# Danio rerio Plakophilin 3b (pkp3b)

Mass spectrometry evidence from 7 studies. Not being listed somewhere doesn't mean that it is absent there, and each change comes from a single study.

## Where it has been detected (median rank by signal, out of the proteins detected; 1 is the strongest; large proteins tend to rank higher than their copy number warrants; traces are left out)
- ventricle; rank 770 of 5000 (1 study)
- atrium; rank 890 of 5300 (1 study)
- heart; rank 780 of 1200 (1 study)
- liver; rank 1700 of 5200 (1 study)
- larva; rank 3700 of 6000 (1 study)
- embryo; rank 4900 of 7700 (1 study)

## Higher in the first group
- zebrafish PAC2 embryonic cell line cultured cells; day 14 (stationary phase) vs day 8 (exponential phase): 2.2× (n=4)

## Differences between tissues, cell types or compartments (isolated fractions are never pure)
- lens of adult wild-type AB zebrafish; lens nucleus vs lens cortex: 2.5× higher (n=3)